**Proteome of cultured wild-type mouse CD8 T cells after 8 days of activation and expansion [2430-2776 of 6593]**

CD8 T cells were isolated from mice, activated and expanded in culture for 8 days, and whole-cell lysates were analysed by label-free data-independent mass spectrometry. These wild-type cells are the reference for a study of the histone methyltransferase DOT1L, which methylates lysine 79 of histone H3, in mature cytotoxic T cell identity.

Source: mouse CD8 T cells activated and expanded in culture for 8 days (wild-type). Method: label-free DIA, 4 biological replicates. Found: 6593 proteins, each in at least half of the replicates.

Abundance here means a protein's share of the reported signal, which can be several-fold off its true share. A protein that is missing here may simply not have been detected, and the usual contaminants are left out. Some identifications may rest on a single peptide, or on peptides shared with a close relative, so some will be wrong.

Plscr1 (Phospholipid scramblase 1): 30 ppm; Derl1 (Derlin-1): 30 ppm; Mrps24 (Small ribosomal subunit protein uS3m): 30 ppm; Arhgap18 (Rho GTPase-activating protein 18): 30 ppm; Zw10 (Centromere/kinetochore protein zw10 homolog): 30 ppm; Xrn1 (5'-3' exoribonuclease 1): 30 ppm; Exosc2 (Exosome complex component RRP4): 30 ppm; Xpo7 (Exportin-7): 30 ppm; Pus7 (Pseudouridylate synthase 7 homolog): 30 ppm; Hkdc1 (Hexokinase HKDC1): 30 ppm; Cnot3 (CCR4-NOT transcription complex subunit 3): 30 ppm; Fv4 (Retrovirus-related Env polyprotein from Fv-4 locus): 30 ppm; Rnf2 (E3 ubiquitin-protein ligase RING2): 30 ppm.
Prrc2c (Protein PRRC2C): 30 ppm; Toe1 (Target of EGR1 protein 1): 30 ppm; Ube2z (Ubiquitin-conjugating enzyme E2 Z): 30 ppm; Tecpr1 (Tectonin beta-propeller repeat-containing protein 1): 30 ppm; Hsdl2 (Hydroxysteroid dehydrogenase-like protein 2): 30 ppm; Pip4k2b (Phosphatidylinositol 5-phosphate 4-kinase type-2 beta): 30 ppm; Znf598 (E3 ubiquitin-protein ligase ZNF598): 30 ppm; Polr1d (DNA-directed RNA polymerases I and III subunit RPAC2): 30 ppm; Gins3 (DNA replication complex GINS protein PSF3): 30 ppm; Myo9b (Unconventional myosin-IXb): 30 ppm; Abraxas2 (BRISC complex subunit Abraxas 2): 29 ppm; Tapbpl (Tapasin-related protein): 29 ppm; Ppp1r10 (Serine/threonine-protein phosphatase 1 regulatory subunit 10): 29 ppm.
Nrdc (Nardilysin): 29 ppm; Nck2/Nck1 (Cytoplasmic protein NCK2): 29 ppm; Eed (Polycomb protein EED): 29 ppm; Cenpv (Centromere protein V): 29 ppm; Sptlc2 (Serine palmitoyltransferase 2): 29 ppm; Smyd3 (Histone-lysine N-methyltransferase SMYD3): 29 ppm; Strn (Striatin): 29 ppm; Otulinl (Inactive ubiquitin thioesterase OTULINL): 29 ppm; Csnk1g1/Csnk1g2/Csnk1g3 (Casein kinase I isoform gamma-1): 29 ppm; Mtpap (Poly(A) RNA polymerase, mitochondrial): 29 ppm; Metap2 (Methionine aminopeptidase 2): 29 ppm; Asrgl1 (Isoaspartyl peptidase/L-asparaginase): 29 ppm; Elp4 (Elongator complex protein 4): 29 ppm.
Stk24 (Serine/threonine-protein kinase 24): 29 ppm; Irf2bp2 (Interferon regulatory factor 2-binding protein 2): 29 ppm; Fnbp4 (Formin-binding protein 4): 29 ppm; Prpf38b (Pre-mRNA-splicing factor 38B): 29 ppm; Auh (Methylglutaconyl-CoA hydratase, mitochondrial): 29 ppm; Prkca (Protein kinase C alpha type): 29 ppm; Rps6ka4 (Ribosomal protein S6 kinase alpha-4): 29 ppm; Traf2 (TNF receptor-associated factor 2): 29 ppm; Tex10 (Testis-expressed protein 10): 29 ppm; Gins2 (DNA replication complex GINS protein PSF2): 29 ppm; Mepce (7SK snRNA methylphosphate capping enzyme): 29 ppm; Ipo4 (Importin-4): 29 ppm; Rabac1 (Prenylated Rab acceptor protein 1): 29 ppm.
Sin3a (Paired amphipathic helix protein Sin3a): 29 ppm; Ptpn7 (Tyrosine-protein phosphatase non-receptor type 7): 29 ppm; Atg3 (Ubiquitin-like-conjugating enzyme ATG3): 29 ppm; Nip7 (60S ribosome subunit biogenesis protein NIP7 homolog): 29 ppm; Ankrd17 (Ankyrin repeat domain-containing protein 17): 29 ppm; Helb (DNA helicase B): 29 ppm; Ppan (Suppressor of SWI4 1 homolog): 29 ppm; Luc7l (Putative RNA-binding protein Luc7-like 1): 29 ppm; Adpgk (ADP-dependent glucokinase): 29 ppm; Sec23a (Protein transport protein Sec23A): 29 ppm; Synj1 (Synaptojanin-1): 29 ppm; Atp13a1 (Endoplasmic reticulum transmembrane helix translocase): 29 ppm; Ctcf (Transcriptional repressor CTCF): 29 ppm.
Ccna2 (Cyclin-A2): 29 ppm; Timm8b (Mitochondrial import inner membrane translocase subunit Tim8 B): 29 ppm; Snx17 (Sorting nexin-17): 29 ppm; Slirp (SRA stem-loop-interacting RNA-binding protein, mitochondrial): 29 ppm; Tradd (Tumor necrosis factor receptor type 1-associated DEATH domain protein): 29 ppm; Icam1 (Intercellular adhesion molecule 1): 29 ppm; Fam98b (Protein FAM98B): 29 ppm; Utp4 (U3 small nucleolar RNA-associated protein 4 homolog): 29 ppm; Mrpl14 (Large ribosomal subunit protein uL14m): 29 ppm; Adcy7 (Adenylate cyclase type 7): 29 ppm; Vamp8 (Vesicle-associated membrane protein 8): 29 ppm; Gtf2b (Transcription initiation factor IIB): 29 ppm; Tyk2 (Non-receptor tyrosine-protein kinase TYK2): 29 ppm.
Prkaa1 (5'-AMP-activated protein kinase catalytic subunit alpha-1): 28 ppm; Pdlim5 (PDZ and LIM domain protein 5): 28 ppm; Crot (Peroxisomal carnitine O-octanoyltransferase): 28 ppm; Dhx30 (ATP-dependent RNA helicase DHX30): 28 ppm; Ctla2b (Protein CTLA-2-beta): 28 ppm; Syne3 (Nesprin-3): 28 ppm; Vta1 (Vacuolar protein sorting-associated protein VTA1 homolog): 28 ppm; Ets1 (Protein C-ets-1): 28 ppm; Sco1 (Protein SCO1 homolog, mitochondrial): 28 ppm; Mak16 (Protein MAK16 homolog): 28 ppm; Ppp4r3a (Serine/threonine-protein phosphatase 4 regulatory subunit 3A): 28 ppm; Ahctf1 (Protein ELYS): 28 ppm; Ctc1 (CST complex subunit CTC1): 28 ppm.
Gga3/Gga1 (ADP-ribosylation factor-binding protein GGA3): 28 ppm; Tfip11 (Tuftelin-interacting protein 11): 28 ppm; Apip (Methylthioribulose-1-phosphate dehydratase): 28 ppm; Ubr5 (E3 ubiquitin-protein ligase UBR5): 28 ppm; Dnaja3 (DnaJ homolog subfamily A member 3, mitochondrial): 28 ppm; B4galt1 (Beta-1,4-galactosyltransferase 1): 28 ppm; Ttc39b (Tetratricopeptide repeat protein 39B): 28 ppm; Mgat1 (Alpha-1,3-mannosyl-glycoprotein 2-beta-N-acetylglucosaminyltransferase): 28 ppm; Ndufs5 (NADH dehydrogenase [ubiquinone] iron-sulfur protein 5): 28 ppm; Clpx (ATP-dependent clpX-like chaperone, mitochondrial): 28 ppm; Atp6v0a2 (V-type proton ATPase 116 kDa subunit a 2): 28 ppm; Creb1 (Cyclic AMP-responsive element-binding protein 1): 28 ppm; Emc7 (Endoplasmic reticulum membrane protein complex subunit 7): 28 ppm.
Itgb3 (Integrin beta-3): 28 ppm; Plekha2 (Pleckstrin homology domain-containing family A member 2): 28 ppm; Anapc2 (Anaphase-promoting complex subunit 2): 28 ppm; Cdc73 (Parafibromin): 28 ppm; Sema4a (Semaphorin-4A): 28 ppm; Etfdh (Electron transfer flavoprotein-ubiquinone oxidoreductase, mitochondrial): 28 ppm; Bysl (Bystin): 28 ppm; Tkfc (Triokinase/FMN cyclase): 28 ppm; Thumpd1 (THUMP domain-containing protein 1): 28 ppm; Xdh (Xanthine dehydrogenase/oxidase): 28 ppm; Rnaset2a/Rnaset2b (Ribonuclease T2-A): 28 ppm; Ylpm1 (YLP motif-containing protein 1): 28 ppm; Madd (MAP kinase-activating death domain protein): 28 ppm.
Lamtor5 (Ragulator complex protein LAMTOR5): 28 ppm; Otud4 (OTU domain-containing protein 4): 28 ppm; Paxbp1 (PAX3- and PAX7-binding protein 1): 28 ppm; Rrp1 (Ribosomal RNA processing protein 1 homolog A): 28 ppm; Galns (N-acetylgalactosamine-6-sulfatase): 28 ppm; Rgs19 (Regulator of G-protein signaling 19): 28 ppm; Bcor (BCL-6 corepressor): 28 ppm; Mrps27 (Small ribosomal subunit protein mS27): 28 ppm; Ccnk (Cyclin-K): 28 ppm; Uvrag (UV radiation resistance-associated protein): 28 ppm; Slc11a2 (Natural resistance-associated macrophage protein 2): 27 ppm; Chaf1a (Chromatin assembly factor 1 subunit A): 27 ppm; Tnpo3 (Transportin-3): 27 ppm.
Wdr6 (tRNA (34-2'-O)-methyltransferase regulator WDR6): 27 ppm; Pxk (PX domain-containing protein kinase-like protein): 27 ppm; Klf13 (Krueppel-like factor 13): 27 ppm; Hpf1 (Histone PARylation factor 1): 27 ppm; Nhlrc2 (NHL repeat-containing protein 2): 27 ppm; Slc29a1 (Equilibrative nucleoside transporter 1): 27 ppm; Pitpnb (Phosphatidylinositol transfer protein beta isoform): 27 ppm; Hexa (Beta-hexosaminidase subunit alpha): 27 ppm; Dctn6 (Dynactin subunit 6): 27 ppm; Wdr89 (WD repeat-containing protein 89): 27 ppm; Pafah1b2 (Platelet-activating factor acetylhydrolase IB subunit alpha2): 27 ppm; Mrpl45 (Large ribosomal subunit protein mL45): 27 ppm; Ngdn (Neuroguidin): 27 ppm.
Tsr2 (Pre-rRNA-processing protein TSR2 homolog): 27 ppm; Ppt1 (Palmitoyl-protein thioesterase 1): 27 ppm; Senp3 (Sentrin-specific protease 3): 27 ppm; Abtb2 (Ankyrin repeat and BTB/POZ domain-containing protein 2): 27 ppm; Casp1 (Caspase-1): 27 ppm; Gfm1 (Elongation factor G, mitochondrial): 27 ppm; Meaf6 (Chromatin modification-related protein MEAF6): 27 ppm; Opa1 (Dynamin-like GTPase OPA1, mitochondrial): 27 ppm; Ap3d1 (AP-3 complex subunit delta-1): 27 ppm; Ppwd1 (Peptidylprolyl isomerase domain and WD repeat-containing protein 1): 27 ppm; Smyd5 (Protein-lysine N-trimethyltransferase SMYD5): 27 ppm; Gpaa1 (GPI-anchor transamidase component GPAA1): 27 ppm; Evi2b (Protein EVI2B): 27 ppm.
Ube2r2/Cdc34 (Ubiquitin-conjugating enzyme E2 R2): 27 ppm; Timm8a1 (Mitochondrial import inner membrane translocase subunit Tim8 A): 27 ppm; Ado (2-aminoethanethiol dioxygenase): 27 ppm; Pdcd2 (Programmed cell death protein 2): 27 ppm; Mpst (3-mercaptopyruvate sulfurtransferase): 27 ppm; Lyar (Cell growth-regulating nucleolar protein): 27 ppm; Ten1 (CST complex subunit TEN1): 27 ppm; Synj2bp (Synaptojanin-2-binding protein): 27 ppm; Nif3l1 (NIF3-like protein 1): 27 ppm; Rab19 (Ras-related protein Rab-19): 27 ppm; Hsd17b8 ((3R)-3-hydroxyacyl-CoA dehydrogenase): 27 ppm; Osbpl3 (Oxysterol-binding protein-related protein 3): 27 ppm; Trim34a (E3 ubiquitin-protein ligase TRIM34A): 27 ppm.
Zc3h4 (Zinc finger CCCH domain-containing protein 4): 27 ppm; Rbm42 (RNA-binding protein 42): 27 ppm; Eml3 (Echinoderm microtubule-associated protein-like 3): 27 ppm; Ncoa5 (Nuclear receptor coactivator 5): 27 ppm; Cst3 (Cystatin-C): 27 ppm; Lamtor2 (Ragulator complex protein LAMTOR2): 27 ppm; Bcl7c (B-cell CLL/lymphoma 7 protein family member C): 27 ppm; Zdhhc20 (Palmitoyltransferase ZDHHC20): 27 ppm; Tmem126a (Transmembrane protein 126A): 27 ppm; Agap2 (Arf-GAP with GTPase, ANK repeat and PH domain-containing protein 2): 27 ppm; Tfb2m (Dimethyladenosine transferase 2, mitochondrial): 27 ppm; Pgrmc2 (Membrane-associated progesterone receptor component 2): 27 ppm; Cd2 (T-cell surface antigen CD2): 27 ppm.
Dhrs11 (Dehydrogenase/reductase SDR family member 11): 27 ppm; Mob4 (MOB-like protein phocein): 27 ppm; Tomm20 (Mitochondrial import receptor subunit TOM20 homolog): 27 ppm; Nfkb2 (Nuclear factor NF-kappa-B p100 subunit): 26 ppm; Mrps15 (Small ribosomal subunit protein uS15m): 26 ppm; Nup58 (Nucleoporin p58/p45): 26 ppm; Mrpl55 (Large ribosomal subunit protein mL55): 26 ppm; Ppp4c (Serine/threonine-protein phosphatase 4 catalytic subunit): 26 ppm; Agps (Alkyldihydroxyacetonephosphate synthase, peroxisomal): 26 ppm; Trim25 (E3 ubiquitin/ISG15 ligase TRIM25): 26 ppm; Ovca2 (Esterase OVCA2): 26 ppm; Hirip3 (HIRA-interacting protein 3): 26 ppm; Ctnnbl1 (Beta-catenin-like protein 1): 26 ppm.
Mpp1 (55 kDa erythrocyte membrane protein): 26 ppm; Rock1/Rock2 (Rho-associated protein kinase 1): 26 ppm; Fam32a (Protein FAM32A): 26 ppm; Pccb (Propionyl-CoA carboxylase beta chain, mitochondrial): 26 ppm; Aco1 (Cytoplasmic aconitate hydratase): 26 ppm; Utp3 (Something about silencing protein 10): 26 ppm; Strn4 (Striatin-4): 26 ppm; Ddx52 (Probable ATP-dependent RNA helicase DDX52): 26 ppm; Chd8 (Chromodomain-helicase-DNA-binding protein 8): 26 ppm; Dimt1 (Dimethyladenosine transferase): 26 ppm; Akna (Microtubule organization protein AKNA): 26 ppm; Suz12 (Polycomb protein Suz12): 26 ppm; Elp2 (Elongator complex protein 2): 26 ppm.
Qtrt1 (Queuine tRNA-ribosyltransferase catalytic subunit 1): 26 ppm; Urod (Uroporphyrinogen decarboxylase): 26 ppm; Snrpc (U1 small nuclear ribonucleoprotein C): 26 ppm; Ehmt2 (Histone-lysine N-methyltransferase EHMT2): 26 ppm; Cst7 (Cystatin-F): 26 ppm; Eif1 (Eukaryotic translation initiation factor 1): 26 ppm; Fgfr1op2 (FGFR1 oncogene partner 2 homolog): 26 ppm; Cops7a (COP9 signalosome complex subunit 7a): 26 ppm; Dynll2 (Dynein light chain 2, cytoplasmic): 26 ppm; Mettl26 (Methyltransferase-like 26): 26 ppm; Mrpl2 (Large ribosomal subunit protein uL2m): 26 ppm; Atl3 (Atlastin-3): 26 ppm; Nob1 (RNA-binding protein NOB1): 26 ppm.
Chd7/Chd2/Chd1/… (Chromodomain-helicase-DNA-binding protein 7): 26 ppm; Acot2 (Acyl-coenzyme A thioesterase 2, mitochondrial): 26 ppm; Mrpl3 (Large ribosomal subunit protein uL3m): 26 ppm; Nsa2 (Ribosome biogenesis protein NSA2 homolog): 26 ppm; Ythdf3/Ythdf2 (YTH domain-containing family protein 3): 26 ppm; Prr12 (Proline-rich protein 12): 26 ppm; Hvcn1 (Voltage-gated hydrogen channel 1): 26 ppm; Wdr3 (WD repeat-containing protein 3): 26 ppm; Rnf40 (E3 ubiquitin-protein ligase BRE1B): 26 ppm; Dstn (Destrin): 26 ppm; Ppm1h (Protein phosphatase 1H): 26 ppm; Ppif (Peptidyl-prolyl cis-trans isomerase F, mitochondrial): 26 ppm; Cep250 (Centrosome-associated protein CEP250): 26 ppm.
Larp4b (La-related protein 4B): 26 ppm; Fli1 (Friend leukemia integration 1 transcription factor): 26 ppm; Thumpd3 (tRNA (guanine(6)-N(2))-methyltransferase THUMP3): 26 ppm; Cdca5 (Sororin): 26 ppm; Arhgap25 (Rho GTPase-activating protein 25): 26 ppm; Galk2 (N-acetylgalactosamine kinase): 26 ppm; Isoc1 (Isochorismatase domain-containing protein 1): 26 ppm; Clip1 (CAP-Gly domain-containing linker protein 1): 26 ppm; Dhx29 (ATP-dependent RNA helicase DHX29): 26 ppm; Psmg3 (Proteasome assembly chaperone 3): 26 ppm; Wdr33 (pre-mRNA 3' end processing protein WDR33): 26 ppm; Pbrm1 (Protein polybromo-1): 26 ppm; Chaf1b (Chromatin assembly factor 1 subunit B): 26 ppm.
Rap1gds1 (Rap1 GTPase-GDP dissociation stimulator 1): 26 ppm; Cdkn1b (Cyclin-dependent kinase inhibitor 1B): 26 ppm; Med23 (Mediator of RNA polymerase II transcription subunit 23): 26 ppm; Mark2 (Serine/threonine-protein kinase MARK2): 26 ppm; Mms19 (MMS19 nucleotide excision repair protein homolog): 26 ppm; Uck1/Uck2 (Uridine-cytidine kinase 1): 26 ppm; Dnajc19 (Mitochondrial import inner membrane translocase subunit TIM14): 26 ppm; Dhx57/Dhx36 (Putative ATP-dependent RNA helicase DHX57): 26 ppm; Dap3 (Small ribosomal subunit protein mS29): 26 ppm; Dctn4 (Dynactin subunit 4): 25 ppm; IntS13 (Integrator complex subunit 13): 25 ppm; Pip4p1 (Type 1 phosphatidylinositol 4,5-bisphosphate 4-phosphatase): 25 ppm; Smc5 (Structural maintenance of chromosomes protein 5): 25 ppm.
Selenot (Thioredoxin reductase-like selenoprotein T): 25 ppm; Tgm2 (Protein-glutamine gamma-glutamyltransferase 2): 25 ppm; Nfkbib (NF-kappa-B inhibitor beta): 25 ppm; Cd7 (T-cell antigen CD7): 25 ppm; Nsd3 (Histone-lysine N-methyltransferase NSD3): 25 ppm; Zc3h13 (Zinc finger CCCH domain-containing protein 13): 25 ppm; Ggct (Gamma-glutamylcyclotransferase): 25 ppm; Dcaf5 (DDB1- and CUL4-associated factor 5): 25 ppm; Thoc5 (THO complex subunit 5 homolog): 25 ppm; Atxn2/Atxn2l (Ataxin-2): 25 ppm; Rabggta (Geranylgeranyl transferase type-2 subunit alpha): 25 ppm; Abcd3 (ATP-binding cassette sub-family D member 3): 25 ppm; Camk2g (Calcium/calmodulin-dependent protein kinase type II subunit gamma): 25 ppm.
Parp14 (Protein mono-ADP-ribosyltransferase PARP14): 25 ppm; Dtnb (Dystrobrevin beta): 25 ppm; Slc30a7 (Zinc transporter 7): 25 ppm; Slain2 (SLAIN motif-containing protein 2): 25 ppm; Urb1 (Nucleolar pre-ribosomal-associated protein 1): 25 ppm; Plek (Pleckstrin): 25 ppm; Sh3glb1 (Endophilin-B1): 25 ppm; Vcpip1 (Deubiquitinating protein VCPIP1): 25 ppm; Fnta (Protein farnesyltransferase/geranylgeranyltransferase type-1 subunit alpha): 25 ppm; Spty2d1 (Protein SPT2 homolog): 25 ppm; Anapc1 (Anaphase-promoting complex subunit 1): 25 ppm; Cd53 (Leukocyte surface antigen CD53): 25 ppm; Utp6 (U3 small nucleolar RNA-associated protein 6 homolog): 25 ppm.
Ddx51 (ATP-dependent RNA helicase DDX51): 25 ppm; Ncapg2 (Condensin-2 complex subunit G2): 25 ppm; Dhodh (Dihydroorotate dehydrogenase (quinone), mitochondrial): 25 ppm; Epsti1 (Epithelial-stromal interaction protein 1): 25 ppm; Bsg (Basigin): 25 ppm; Gss (Glutathione synthetase): 25 ppm; Mfge8 (Lactadherin): 25 ppm; Ly9 (T-lymphocyte surface antigen Ly-9): 25 ppm; Rp2 (Protein XRP2): 25 ppm; Smc6 (Structural maintenance of chromosomes protein 6): 25 ppm; LRWD1 (Leucine-rich repeat and WD repeat-containing protein 1): 25 ppm; Eif2d (Eukaryotic translation initiation factor 2D): 25 ppm; Pcmt1 (Protein-L-isoaspartate(D-aspartate) O-methyltransferase): 25 ppm.
Acot11 (Acyl-coenzyme A thioesterase 11): 25 ppm; Ddx54 (ATP-dependent RNA helicase DDX54): 25 ppm; Ndufaf7 (Protein arginine methyltransferase NDUFAF7, mitochondrial): 25 ppm; Jade3 (Protein Jade-3): 25 ppm; Cltb (Clathrin light chain B): 25 ppm; Prpf38a (Pre-mRNA-splicing factor 38A): 25 ppm; Elac2 (Zinc phosphodiesterase ELAC protein 2): 25 ppm; Trmt2a (tRNA (uracil-5-)-methyltransferase homolog A): 25 ppm; Amdhd2 (N-acetylglucosamine-6-phosphate deacetylase): 25 ppm; Snx9 (Sorting nexin-9): 25 ppm; Rab9a (Ras-related protein Rab-9A): 25 ppm; Lrrc20 (Leucine-rich repeat-containing protein 20): 25 ppm; Gak (Cyclin-G-associated kinase): 25 ppm.
Sema4b (Semaphorin-4B): 25 ppm; Syngr2 (Synaptogyrin-2): 25 ppm; Rheb (GTP-binding protein Rheb): 25 ppm; Pcyt2 (Ethanolamine-phosphate cytidylyltransferase): 25 ppm; Znf593 (Zinc finger protein 593): 25 ppm; Fcho1 (F-BAR domain only protein 1): 25 ppm; Mre11 (Double-strand break repair protein MRE11): 25 ppm; Trappc1 (Trafficking protein particle complex subunit 1): 25 ppm; Rbck1 (RanBP-type and C3HC4-type zinc finger-containing protein 1): 25 ppm; Ddx41 (Probable ATP-dependent RNA helicase DDX41): 25 ppm; Mbd3 (Methyl-CpG-binding domain protein 3): 25 ppm; Kif22 (Kinesin-like protein KIF22): 25 ppm; Shc1 (SHC-transforming protein 1): 25 ppm.
Ints9 (Integrator complex subunit 9): 25 ppm; Nemf (Ribosome quality control complex subunit NEMF): 25 ppm; Trmt1 (tRNA (guanine(26)-N(2))-dimethyltransferase): 25 ppm; Ash2l (Set1/Ash2 histone methyltransferase complex subunit ASH2): 25 ppm; Mphosph10 (U3 small nucleolar ribonucleoprotein protein MPP10): 25 ppm; Mlkl (Mixed lineage kinase domain-like protein): 25 ppm; Sap130 (Histone deacetylase complex subunit SAP130): 25 ppm; Zfr (Zinc finger RNA-binding protein): 24 ppm; Cmtr1 (Cap-specific mRNA (nucleoside-2'-O-)-methyltransferase 1): 24 ppm; Nagpa (N-acetylglucosamine-1-phosphodiester alpha-N-acetylglucosaminidase): 24 ppm; Wdr55 (WD repeat-containing protein 55): 24 ppm; Gzmc (Granzyme C): 24 ppm; Eif2ak2 (Interferon-induced, double-stranded RNA-activated protein kinase): 24 ppm.
Dpysl4/Crmp1 (Dihydropyrimidinase-related protein 4): 24 ppm; Dnajc11 (DnaJ homolog subfamily C member 11): 24 ppm; Pals2 (Protein PALS2): 24 ppm; Nfatc2ip (NFATC2-interacting protein): 24 ppm; Scamp2 (Secretory carrier-associated membrane protein 2): 24 ppm; Wrnip1 (ATPase WRNIP1): 24 ppm; Ythdc2 (3'-5' RNA helicase YTHDC2): 24 ppm; Dpy19l1 (Protein C-mannosyl-transferase DPY19L1): 24 ppm; Snrnp27 (U4/U6.U5 small nuclear ribonucleoprotein 27 kDa protein): 24 ppm.